GBP6 – guanylate binding protein family, member 6, Equus caballus

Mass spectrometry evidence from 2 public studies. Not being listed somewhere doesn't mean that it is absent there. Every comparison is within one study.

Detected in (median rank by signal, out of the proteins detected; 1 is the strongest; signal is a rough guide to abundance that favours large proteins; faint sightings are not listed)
- superficial digital flexor tendon  no. 630 of 4600 (1 study)
- common digital extensor tendon  no. 620 of 3800 (1 study)
- deep digital flexor tendon  no. 630 of 3900 (1 study)
- right atrium  no. 1900 of 4800 (1 study)
- right ventricle  no. 2000 of 4600 (1 study)
- left atrium  no. 2000 of 4500 (1 study)
- left ventricle  no. 2200 of 4500 (1 study)